## Budding yeast expressing N88S versus wild-type seipin after the diauxic shift

Seipin is an endoplasmic reticulum membrane protein that helps form lipid droplets and influences phospholipid metabolism. The N88S substitution makes seipin misfold and, in humans, causes seipinopathy, a group of motor neuron disorders. Yeast strains expressing either wild-type or N88S seipin were grown in synthetic glucose medium lacking histidine until they passed the diauxic shift, when they switch from fermenting glucose to respiring. Whole-cell proteomes of the two strains were then compared.

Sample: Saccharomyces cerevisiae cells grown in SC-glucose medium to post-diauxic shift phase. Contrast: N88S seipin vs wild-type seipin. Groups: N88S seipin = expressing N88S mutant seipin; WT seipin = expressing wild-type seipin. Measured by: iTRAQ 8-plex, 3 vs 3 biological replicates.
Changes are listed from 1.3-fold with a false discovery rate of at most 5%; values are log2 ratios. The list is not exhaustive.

Of 3484 proteins tested, none was higher and 7 lower in “N88S seipin” than in “WT seipin”.

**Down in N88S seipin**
Gene name	Protein id	Name	Log2 fold change
INO1	P11986	Inositol-3-phosphate synthase	-1.0
CHO1	A6ZQX5	CDP-diacylglycerol--serine O-phosphatidyltransferase	-0.4
EC1118_1M3_4786g	C8ZFD6	orotate phosphoribosyltransferase	-0.4
K7_PAI3	G2WKM7	K7_Pai3p	-0.4
SAM2	P19358	S-adenosylmethionine synthase 2	-0.4
EC1118_1B15_1596g	C8Z423	Phosphatidate cytidylyltransferase	-0.4
CENPK1137D_3936	A6ZY76	Large ribosomal subunit protein bL34m	-0.4

Inositol-3-phosphate synthase (INO1) is about 2-fold lower with the mutant. CDP-diacylglycerol–serine O-phosphatidyltransferase (CHO1) and phosphatidate cytidylyltransferase are also lower, by 1.3 to 1.4-fold. These enzymes belong to the phospholipid synthesis genes that yeast coordinately regulates through phosphatidic acid and the Opi1 repressor.